Zdhhc14 – Palmitoyltransferase ZDHHC14 in Mus musculus

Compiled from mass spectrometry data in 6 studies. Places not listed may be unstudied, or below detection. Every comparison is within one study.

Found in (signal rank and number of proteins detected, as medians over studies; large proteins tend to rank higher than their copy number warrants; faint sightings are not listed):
• glomeruli: rank 4700 of 9700 (1 study)
• cerebellum: rank 4700 of 6900 (1 study)
• striatum: rank 5300 of 8800 (1 study)
• brain: rank 5400 of 8300 (1 study)

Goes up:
• Compound 27 Elovl1 inhibitor (7 days) vs vehicle [membrane fraction of bone marrow cells from INR leukemic mice co-cultured with bone marrow endothelial cells]: 2.1× (n=3)

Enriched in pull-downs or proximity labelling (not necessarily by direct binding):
• PSD95 intrabody-TurboID vs control TurboID, wild-type mice, 1 month [biotinylated proteins captured from hippocampal CA1 pyramidal neurons of mice]: 3.1× (n=4)
• PSD95 intrabody-TurboID vs control TurboID, AppNL-G-F mice, 1 month [biotinylated proteins captured from hippocampal CA1 pyramidal neurons of mice]: 2.4× (n=4)
• PSD95 intrabody-TurboID vs control TurboID, wild-type mice, 6 months [biotinylated proteins captured from hippocampal CA1 pyramidal neurons of mice]: 2.6× (n=4)
• PSD95 intrabody-TurboID vs control TurboID, AppNL-G-F mice, 6 months [biotinylated proteins captured from hippocampal CA1 pyramidal neurons of mice]: 2.4× (n=4); this study has 3 more such comparisons